## HexCer 16:1;O2/22:0

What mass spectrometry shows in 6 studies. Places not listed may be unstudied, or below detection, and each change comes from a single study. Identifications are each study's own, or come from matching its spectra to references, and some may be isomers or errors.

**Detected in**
- blood plasma (Homo sapiens) | 3 studies
- feces (Homo sapiens) | 1 study
- HT-1080 cells (Homo sapiens) | 1 study
- blood plasma (Mus musculus) | 1 study

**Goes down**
- streptozotocin-induced diabetes (16 weeks) vs non-diabetic vehicle — blood plasma of adult male FVB/NJ mice — 4.4× (n=6)